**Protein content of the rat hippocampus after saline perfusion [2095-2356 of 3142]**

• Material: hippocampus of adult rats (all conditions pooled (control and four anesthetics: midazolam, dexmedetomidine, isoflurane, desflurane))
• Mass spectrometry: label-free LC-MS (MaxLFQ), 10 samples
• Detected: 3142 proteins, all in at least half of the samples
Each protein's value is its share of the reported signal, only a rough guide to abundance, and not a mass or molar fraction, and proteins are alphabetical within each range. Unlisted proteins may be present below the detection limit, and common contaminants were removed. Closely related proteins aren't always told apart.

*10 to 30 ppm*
• Abcb7 (Iron-sulfur clusters transporter ABCB7, mitochondrial) [Q704E8]
• Acbd6 (Acyl-CoA-binding domain-containing protein 6) [Q5RJK8]
• Acot11 (Acyl-coenzyme A thioesterase 11) [F1LX28]
• Adcy5 (Adenylate cyclase type 5) [Q04400]
• Agpat1 (1-acyl-sn-glycerol-3-phosphate acyltransferase) [Q6MG85]
• Agpat3 (1-acylglycerol-3-phosphate O-acyltransferase 3) [G3V648]
• Aimp2 (Aminoacyl tRNA synthase complex-interacting multifunctional protein 2) [Q32PX2]
• Akap7 (A-kinase anchor protein 7 isoforms delta and gamma) [Q6JP77]
• Ankfy1 (Rabankyrin-5) [D4A1J6]
• Ankmy2 (Ankyrin repeat and MYND domain-containing protein 2) [A0A0G2K8N6]
• Anp32b (Acidic leucine-rich nuclear phosphoprotein 32 family member B) [Q9EST6]
• Apba1 (Amyloid-beta A4 precursor protein-binding family A member 1) [O35430]
• Arfgef2 (Brefeldin A-inhibited guanine nucleotide-exchange protein 2) [Q7TSU1]
• Arfgef3 (ARFGEF family member 3) [D3ZF86]
• Arfip2 (Arfaptin-2) [Q6AY65]
• Arhgap23 (Rho GTPase activating protein 23) [F1M2D4]
• Arhgef9 (Rho guanine nucleotide exchange factor 9) [Q9QX73]
• Arl6 (ADP-ribosylation factor-like protein 6) [B1WC73]
• Arpp19 (cAMP-regulated phosphoprotein 19) [Q712U5]
• Arsa (Arylsulfatase A) [Q32KK2]
• Asns (Asparagine synthetase [glutamine-hydrolyzing]) [P49088]
• Atg7 (Ubiquitin-like modifier-activating enzyme ATG7) [Q641Y5]
• Atp9a (Phospholipid-transporting ATPase) [M0R6E0]
• Baiap3 (BAI1-associated protein 3) [F1LVS1]
• Bcam (Basal cell adhesion molecule) [Q9ESS6]
• Bckdha (2-oxoisovalerate dehydrogenase subunit alpha, mitochondrial) [P11960]
• Bcl2l13 (Bcl2-like 13) [D3ZT71]
• Bles03 (UPF0696 protein C11orf68 homolog) [Q566Q8]
• Bola1 (BolA-like protein 1) [Q06C60]
• Braf (non-specific serine/threonine protein kinase) [F1M9C3]
• Bri3bp (Bri3 binding protein) [Q5U3Z5]
• Btbd8 (BTB/POZ domain-containing protein 8) [D4A0X3]
• Btf3 (Transcription factor BTF3) [Q5U3Y8]
• C19h1orf198 (Similar to human chromosome 1 open reading frame 198) [D3ZY47]
• C9h2orf88 (Small membrane A-kinase anchor protein) [D3ZBW5]
• Cab39l (Calcium binding protein 39-like) [Q5XIJ7]
• Cacna1b (Voltage-dependent N-type calcium channel subunit alpha-1B) [Q02294]
• Cadps [F1LLX6]
• Ccar2 (Cell cycle and apoptosis regulator 2) [F1LM55]
• Ccdc177 (Coiled-coil domain containing 177) [D4A8V2]
• Ccdc191 (Coiled-coil domain containing 191) [A0A0G2JUG8]
• Ccdc47 (PAT complex subunit CCDC47) [Q5U2X6]
• Ccdc6 (Coiled-coil domain containing 6) [D4AEK9]
• Cd99 (Cd99 protein) [B4F7A5]
• Cdc42ep1 (Cdc42 effector protein 1) [A1A5P0]
• Cdc42ep4 (CDC42 effector protein 4) [B1WC33]
• Chgb (Secretogranin-1) [O35314]
• Chmp5 (Charged multivesicular body protein 5) [Q4QQV8]
• Cirbp (Cold-inducible RNA-binding protein) [P60825]
• Cnbp (CCHC-type zinc finger nucleic acid binding protein) [P62634]
• Cnr1 (Cannabinoid receptor 1) [P20272]
• Coa3 (Cytochrome c oxidase assembly factor 3) [D3Z9I1]
• Commd9 (COMM domain containing 9) [Q3MIE7]
• Copg1 (Coatomer subunit gamma-1) [Q4AEF8]
• Coq9 (Ubiquinone biosynthesis protein COQ9, mitochondrial) [Q68FT1]
• Coro2a (Coronin) [A0A0G2QC56]
• Cox7b (Cytochrome c oxidase subunit 7B, mitochondrial) [P80431]
• Crip1 (Cysteine-rich protein 1) [P63255]
• Cul4b (Cullin-4B) [D3ZK73]
• Cyld (Ubiquitin carboxyl-terminal hydrolase CYLD) [Q66H62]
• D2hgdh (D-2-hydroxyglutarate dehydrogenase, mitochondrial) [P84850]
• Dcun1d1 (DCN1-like protein) [A0A0G2K8D6]
• Ddhd2 (DDHD domain containing 2) [D3ZJ91]
• Dguok (Deoxyguanosine kinase) [A0A0G2K478]
• Dlgap4 (Disks large-associated protein 4) [P97839]
• Dnajb4 (DnaJ heat shock protein family (Hsp40) member B4) [Q5XIP0]
• Dpp7 (Dipeptidyl peptidase 2) [Q9EPB1]
• Drg2 (Developmentally regulated GTP binding protein 2) [A0A0G2KAI8]
• Dusp15 (Dual specificity protein phosphatase 15) [B4F7B7]
• Eefsec (Eukaryotic elongation factor, selenocysteine-tRNA-specific) [D3Z9S4]
• Eftud2 (116 kDa U5 small nuclear ribonucleoprotein component) [F1LM66]
• Ehd4 (EH-domain containing 4) [Q8R3Z7]
• Eif3d (Eukaryotic translation initiation factor 3 subunit D) [Q6AYK8]
• Eif3i (Eukaryotic translation initiation factor 3 subunit I) [B0BNA7]
• Eif3m (Eukaryotic translation initiation factor 3 subunit M) [D3ZAZ0]
• Eipr1 (EARP and GARP complex-interacting protein 1) [Q5PPK9]
• Elp2 (Elongator complex protein 2) [Q496Z0]
• Evl (Ena/VASP-like protein) [O08719]
• Ewsr1 (RNA-binding protein EWS) [A0A0G2K850]
• Exoc7 (Exocyst complex component 7) [O54922]
• Fam120a (Family with sequence similarity 120 member A) [D4AB03]
• Fam169a (Family with sequence similarity 169, member A) [D3ZKX8]
• Fam210a (Protein FAM210A) [Q5XIJ4]
• Fau (Small ribosomal subunit protein eS30) [P62864]
• Fbxo7 (F-box only protein 7) [Q68FS3]
• Flnb (Filamin B) [D4A8D5]
• Fnta (Protein farnesyltransferase/geranylgeranyltransferase type-1 subunit alpha) [Q04631]
• Fxr2 (Fxr2 protein) [B1H2A6]
• Fyn (Tyrosine-protein kinase Fyn) [Q62844]
• Gabra2 (Gamma-aminobutyric acid receptor subunit alpha-2) [P23576]
• Gabrg2 (Gamma-aminobutyric acid receptor subunit gamma-2) [P18508]
• Gak (Cyclin-G-associated kinase) [P97874]
• Gapvd1 (GTPase activating protein and VPS9 domains 1) [D4A022]
• Gas7 (Growth arrest-specific protein 7) [O55148]
• Gatd1 (Glutamine amidotransferase-like class 1 domain-containing protein 1) [D3ZVI9]
• Gba (Glucosylceramidase) [B2RYC9]
• Gcn1 (Stalled ribosome sensor GCN1) [F1LRI5]
• Get4 (Sad1 and UNC84 domain containing 1) [F1LXF5]
• Gfm1 (Elongation factor G, mitochondrial) [Q07803]
• Gga1 (Golgi associated, gamma adaptin ear containing, ARF binding protein 1) [Q5FVF3]
• Gmds (GDP-mannose 4,6 dehydratase) [Q3MHS7]
• Gnai3 (Guanine nucleotide-binding protein G(i) subunit alpha-3) [P08753]
• Gnb4 (Guanine nucleotide-binding protein subunit beta-4) [O35353]
• Gnpda2 (Glucosamine-6-phosphate isomerase) [B5DEZ6]
• Gpt (Alanine aminotransferase 1) [P25409]
• Grin2a (Glutamate receptor ionotropic, NMDA 2A) [Q00959]
• Grm5 (Metabotropic glutamate receptor 5) [P31424]
• Gss (Glutathione synthetase) [P46413]
• Gucy1a1 (Guanylate cyclase soluble subunit alpha-1) [P19686]
• Gucy1a2 (Guanylate cyclase soluble subunit alpha-2) [Q9WVI4]
• Hddc2 (5'-deoxynucleotidase HDDC2) [D3ZKT8]
• Hexb (Beta-hexosaminidase subunit beta) [Q6AXR4]
• Hid1 (HID1 domain containing) [D4A0C3]
• Hnrnph3 (Heterogeneous nuclear ribonucleoprotein H3) [D4ABK7]
• Hnrnpll (Heterogeneous nuclear ribonucleoprotein L-like) [D4A3E1]
• Hspa1b/Hspa1a (Heat shock 70 kDa protein 1B) [P0DMW1]
• Igsf21 (Immunoglobulin superfamily member 21) [M0RAS4]
• Impdh2 (Inosine-5'-monophosphate dehydrogenase 2) [E9PU28]
• Inpp5a (Inositol polyphosphate-5-phosphatase A) [D3ZZX1]
• Isoc2b (Isochorismatase domain containing 2b) [M0RAK2]
• Itfg1 (T-cell immunomodulatory protein) [Q8R4E1]
• Itgb8 (Integrin beta) [A0A0G2JVU1]
• Kcnc3 (Voltage-gated potassium channel KCNC3) [Q01956]
• Kcnma1 (Calcium-activated potassium channel subunit alpha-1) [Q62976]
• Kpna4 (Importin subunit alpha) [Q56R17]
• Larp1 (La ribonucleoprotein 1, translational regulator) [F1M062]
• Lcmt1 (Leucine carboxyl methyltransferase 1) [Q6P4Z6]
• Lnpk (Endoplasmic reticulum junction formation protein lunapark) [A0JN29]
• LOC501282 [M0R3V4]
• LOC682489 [D4A4F9]
• Lpcat4 (Lysophosphatidylcholine acyltransferase 4) [D3ZR52]
• Lztfl1 (Leucine zipper transcription factor-like protein 1) [Q562C6]
• Magi1 (Membrane-associated guanylate kinase, WW and PDZ domain-containing protein 1) [Q4L1J4]
• Mal2 (MAL2A) [Q7TPB7]
• Man2c1 (Alpha-mannosidase 2C1) [P21139]
• Map2k2 (Dual specificity mitogen-activated protein kinase kinase 2) [P36506]
• Map2k6 (mitogen-activated protein kinase kinase) [Q925D6]
• Marcksl1 (MARCKS-related protein) [Q9EPH2]
• Mblac2 (Acyl-coenzyme A thioesterase MBLAC2) [D4A249]
• Mboat7 (Leukocyte receptor cluster member 4) [G3V7N6]
• Metap2 (Methionine aminopeptidase 2) [P38062]
• Mtdh (Protein LYRIC) [Q9Z1W6]
• Mtmr2 (Phosphatidylinositol-3,5-bisphosphate 3-phosphatase MTMR2) [D3ZA31]
• Nap1l5 (Nucleosome assembly protein 1-like 5) [Q5PPG6]
• Nectin1 (Nectin-1) [F1LNP8]
• Nlrx1 (NLR family member X1) [Q5FVQ8]
• Nmt2 (Glycylpeptide N-tetradecanoyltransferase) [F1M110]
• Nploc4 (Nuclear protein localization protein 4 homolog) [Q9ES54]
• Nudt11 (Diphosphoinositol polyphosphate phosphohydrolase 3-alpha) [D3ZYH3]
• Ostf1 (Osteoclast-stimulating factor 1) [Q6P686]
• Otud7b [D3ZH40]
• Oxsr1 (Serine/threonine-protein kinase OSR1) [D3ZUC9]
• P2rx7 (P2X purinoceptor 7) [Q64663]
• Pcbp3 (Poly(RC) binding protein 3) [Q6AY48]
• Pde4d (3',5'-cyclic-AMP phosphodiesterase 4D) [P14270]
• Pdk1 ([Pyruvate dehydrogenase (acetyl-transferring)] kinase isozyme 1, mitochondrial) [Q63065]
• Pex19 (Peroxisomal biogenesis factor 19) [Q9QYU1]
• Pi4k2a (Phosphatidylinositol 4-kinase type 2-alpha) [Q99M64]
• Pip4k2c (Phosphatidylinositol 5-phosphate 4-kinase type-2 gamma) [O88370]
• Pkia (cAMP-dependent protein kinase inhibitor alpha) [P63249]
• Plcb4 (1-phosphatidylinositol 4,5-bisphosphate phosphodiesterase beta-4) [Q9QW07]
• Plcd1 (1-phosphatidylinositol 4,5-bisphosphate phosphodiesterase delta-1) [P10688]
• Pmch (Pro-MCH) [P14200]
• Ppif (Peptidyl-prolyl cis-trans isomerase F, mitochondrial) [P29117]
• Ppp1r21 (Protein phosphatase 1 regulatory subunit 21) [F1LYZ8]
• Ppp2cb (Serine/threonine-protein phosphatase 2A catalytic subunit beta isoform) [P62716]
• Ppp2r5b (Serine/threonine-protein phosphatase 2A 56 kDa regulatory subunit beta isoform) [Q80W83]
• Praf2 (PRA1 family protein) [A0A0G2JTX2]
• Prpsap1 (Phosphoribosyl pyrophosphate synthase-associated protein 1) [Q63468]
• Prune2 (Protein prune homolog 2) [Q5BJR4]
• Pten (Phosphatidylinositol 3,4,5-trisphosphate 3-phosphatase and dual-specificity protein phosphatase PTEN) [O54857]
• Ptgds (Prostaglandin-H2 D-isomerase) [P22057]
• Ptk2 (Focal adhesion kinase 1) [O35346]
• Ptpn5 (Tyrosine-protein phosphatase non-receptor type 5) [P35234]
• Ptpn9 (Tyrosine-protein phosphatase non-receptor type 9) [Q641Z2]
• Ptrhd1 (peptidyl-tRNA hydrolase) [D3ZBG6]
• Puf60 (Poly(U)-binding-splicing factor PUF60) [Q9WV25]
• Pycr2 (Pyrroline-5-carboxylate reductase 2) [Q6AY23]
• Rab12 (Ras-related protein Rab-12) [P35284]
• Rab23 (Ras-related protein Rab-23) [D3ZRM5]
• Rab27b (Ras-related protein Rab-27B) [Q99P74]
• Rab4a (Ras-related protein Rab-4A) [P05714]
• Rabgap1 (RAB GTPase activating protein 1) [D3ZX42]
• Rabggtb (Geranylgeranyl transferase type-2 subunit beta) [Q08603]
• Ranbp3 (Ran-binding protein 3) [M0R920]
• Rasgrf2 (Ras-specific guanine nucleotide-releasing factor 2) [Q99JE4]
• Rcn1 (Reticulocalbin-1) [D3ZUB0]
• Rdh14 (Retinol dehydrogenase 14) [D3ZUY0]
• Rexo2 (Oligoribonuclease, mitochondrial) [Q5U1X1]
• Rmdn3 (Regulator of microtubule dynamics protein 3) [Q66H15]
• Rmnd1 (Required for meiotic nuclear division 1 homolog) [E9PU34]
• Rpl36a (Large ribosomal subunit protein eL42) [P83883]
• Rpl37a (Large ribosomal subunit protein eL43) [P61515]
• Rps29 (Small ribosomal subunit protein uS14) [P62275]
• Rptor (Regulatory associated protein of MTOR, complex 1) [D3ZDU2]
• S1pr1 (Sphingosine 1-phosphate receptor 1) [P48303]
• S1pr5 (Sphingosine 1-phosphate receptor 5) [Q9JKM5]
• Scfd1 (Sec1 family domain-containing protein 1) [Q62991]
• Scg3 (Secretogranin-3) [P47868]
• Scn1b (Sodium channel regulatory subunit beta-1) [Q00954]
• Scpep1 (Retinoid-inducible serine carboxypeptidase) [Q920A6]
• Sdcbp (Syntenin-1) [Q9JI92]
• Serinc1 (Serine incorporator 1) [Q7TNK0]
• Serpine2 (Glia-derived nexin) [P07092]
• Serpinh1 (Serpin H1) [P29457]
• Sf1 (Splicing factor 1) [F1LSC3]
• Sf3b1 (Splicing factor 3B subunit 1) [G3V7T6]
• Shmt2 (Serine hydroxymethyltransferase) [Q5U3Z7]
• Skic8 (Superkiller complex protein 8) [Q4V7A0]
• Slc16a1 (Monocarboxylate transporter 1) [P53987]
• Slc25a18 (Mitochondrial glutamate carrier 2) [Q505J6]
• Slc27a4 (Arachidonate--CoA ligase) [G3V7V3]
• Slc2a13 (Proton myo-inositol cotransporter) [Q921A2]
• Slc7a8 (Large neutral amino acids transporter small subunit 2) [Q9WVR6]
• Slc9a6 (Sodium/hydrogen exchanger 6) [D3ZJ86]
• Smpd3 (Sphingomyelin phosphodiesterase 3) [O35049]
• Snrnp200 (U5 small nuclear ribonucleoprotein 200 kDa helicase) [F1LNJ2]
• Snrnp70 [B2RZ74]
• Snrpb/Snrpn (Small nuclear ribonucleoprotein-associated protein B) [P17136]
• Snrpd1 [B2RZB7]
• Snrpg (Small nuclear ribonucleoprotein G) [B5DEP7]
• Sntb1 (Beta-1-syntrophin) [D3ZWC6]
• Specc1 (Sperm antigen with calponin homology and coiled-coil domains 1) [A0A0G2K5D7]
• Srgap2 (SLIT-ROBO Rho GTPase-activating protein 2) [D4A208]
• Srpk2 (non-specific serine/threonine protein kinase) [B1WBT4]
• Ssbp1 (Single-stranded DNA-binding protein, mitochondrial) [P28042]
• Ssr1 (Translocon-associated protein subunit alpha) [Q7TPJ0]
• Stard10 (StAR-related lipid transfer domain containing 10) [Q5BJN1]
• Stx16 (Syntaxin 16) [A0A0G2K528]
• Sult1d1 (Sulfotransferase 1 family member D1) [G3V9R3]
• Surf1 (Surfeit locus protein 1) [Q9QXU2]
• Susd2 (Sushi domain containing 2) [A0A0G2K0Q8]
• Sv2c (Synaptic vesicle glycoprotein 2C) [Q9Z2I6]
• Synj2bp (Synaptojanin-2-binding protein) [Q9WVJ4]
• Syt3 (Synaptotagmin-3) [P40748]
• Tbcd (Tubulin-specific chaperone D) [F1M1D5]
• Tdrkh (Tudor and KH domain containing) [G3V8T7]
• Them6 (Protein THEM6) [Q5XIE1]
• Thrap3 (Thyroid hormone receptor-associated protein 3) [Q5M7V8]
• Timm8b (Mitochondrial import inner membrane translocase subunit Tim8 B) [P62078]
• Tmed10 (Transmembrane emp24 domain-containing protein 10) [Q63584]
• Tmem35a (Novel acetylcholine receptor chaperone) [Q6JAM9]
• Tomm22 (Mitochondrial import receptor subunit TOM22 homolog) [Q75Q41]
• Trappc3 (Trafficking protein particle complex subunit 3) [Q5U1Z2]
• Tsg101 (Tumor susceptibility gene 101 protein) [Q6IRE4]
• Tstd3 (Thiosulfate sulfurtransferase like domain containing 3) [G3V8W9]
• Ttc1 (Tetratricopeptide repeat protein 1) [Q66H09]
• Tubb6 [Q4QQV0]
• Tubg1 (Tubulin gamma-1 chain) [P83888]
• Txndc5 (Thioredoxin domain-containing protein 5) [D3ZZC1]
• Ube2z (Ubiquitin-conjugating enzyme E2 Z) [Q3B7D1]
• Ubfd1 (Ubiquitin domain-containing protein UBFD1) [Q3MIF1]
• Ubxn6 (UBX domain protein 6) [A0A0G2K012]
• Ufc1 (Ubiquitin-fold modifier-conjugating enzyme 1) [Q6BBI8]
• Vamp7 (Vesicle-associated membrane protein 7) [Q9JHW5]
• Vbp1 [M0R919]
• Vmp1 (Vacuole membrane protein 1) [Q91ZQ0]
• Vps13c (Vacuolar protein sorting 13 homolog C) [D4A4K4]
• Vps16 [Q642A9]
• Wdfy1 (WD repeat and FYVE domain-containing protein 1) [A0A0G2K3L8]
• Wdfy3 (WD repeat and FYVE domain-containing protein 3) [A0A0G2K9M4]
• Wnk2 (non-specific serine/threonine protein kinase) [D3ZMJ7]